== GADD45B (Growth arrest and DNA damage-inducible protein GADD45 beta), Homo sapiens ==

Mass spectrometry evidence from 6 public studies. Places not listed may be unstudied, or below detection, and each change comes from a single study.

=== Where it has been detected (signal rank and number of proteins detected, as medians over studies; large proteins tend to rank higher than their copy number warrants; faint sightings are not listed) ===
• HT-1080 cells: #5500 of 8900 (1 study)

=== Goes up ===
• auxin-induced UPF1 depletion (6 h) vs DMSO, in human HCT116 cells with auxin-inducible degron-tagged UPF1: 3.2× (n=4)
• auxin-induced UPF1 depletion (12 h) vs DMSO, in human HCT116 cells with auxin-inducible degron-tagged UPF1: 3× (n=3)
• auxin-induced UPF1 depletion (15 h) vs DMSO, in human HCT116 cells with auxin-inducible degron-tagged UPF1: 3.9× (n=5)
• auxin-induced UPF1 depletion (18 h) vs DMSO, in human HCT116 cells with auxin-inducible degron-tagged UPF1: 4.4× (n=5)
• auxin-induced UPF1 depletion (24 h) vs DMSO, in human HCT116 cells with auxin-inducible degron-tagged UPF1: 3.9× (n=4)
• MG132 vs DMSO in complete medium, in human HEK293T cells: quantified only in MG132 complete (n=4)
• MG132 vs DMSO in cysteine-free medium, in human HEK293T cells: quantified only in MG132 cys-free (n=4)
• acetaminophen vs DMSO vehicle, in human HepG2 hepatoma cells: quantified only in APAP (n=3)
• elesclomol with CuCl2 vs vehicle (DMSO), in human HT-1080 fibrosarcoma cells: 4.3× (n=3)
• 10 mM FAC with copper vs untreated, in human Huh7 hepatoma cells: 5.1× (n=4)
• 10 mM FAC with copper vs 10 mM FAC alone, in human Huh7 hepatoma cells: 4× (n=4)
• 8 uM Bortezomib (4 h) vs untreated, senescent cells, in human IMR90 lung fibroblasts: 11× (n=4)

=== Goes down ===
• serum starvation (0.01% FBS, 1 day) vs complete medium, in proliferative early-passage human IMR90 lung fibroblasts: quantified only in untreated (n=3)